== Xenopus tropicalis uqcrc1 (cytochrome b-c1 complex subunit 1, mitochondrial isoform X1) [A0A8J1JDJ3] ==

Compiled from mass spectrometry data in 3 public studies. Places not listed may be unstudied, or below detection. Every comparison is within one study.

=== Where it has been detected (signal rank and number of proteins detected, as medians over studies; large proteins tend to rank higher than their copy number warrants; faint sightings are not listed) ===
- embryo — no. 64 of 1900 (1 study)
- back skin — no. 85 of 2100 (1 study)
- toe tip with claw — no. 270 of 2100 (1 study)
- toe tip — no. 300 of 2300 (1 study)

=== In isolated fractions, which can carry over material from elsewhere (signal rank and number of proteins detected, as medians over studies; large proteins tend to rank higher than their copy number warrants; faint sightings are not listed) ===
- skin, stratum corneum — no. 120 of 1200 (1 study)

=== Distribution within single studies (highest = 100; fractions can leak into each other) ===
- back skin 100, toe tip with claw 41, toe tip 29

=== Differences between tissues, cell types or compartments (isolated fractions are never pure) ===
- clawless outer toe tips vs back skin, in Xenopus tropicalis: 3.2x lower (n=3)
- clawed inner toe tips vs back skin, in Xenopus tropicalis: 2.5x lower (n=3)